Title: utp18 (U3 small nucleolar RNA-associated protein 18 homolog), Danio rerio

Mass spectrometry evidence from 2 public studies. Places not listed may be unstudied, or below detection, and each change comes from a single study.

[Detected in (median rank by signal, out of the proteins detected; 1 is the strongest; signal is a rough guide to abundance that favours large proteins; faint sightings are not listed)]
* PAC2 cells  no. 2200 of 6400 (1 study)
* liver  no. 3600 of 5200 (1 study)

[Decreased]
* day 28 (late stationary phase) vs day 4 (early exponential phase) — zebrafish PAC2 embryonic cell line cultured cells — 2.2× (n=3)
* day 18 (early stationary phase) vs day 7 (mid-exponential phase) — zebrafish PAC2 embryonic cell line cultured cells — 2× (n=3)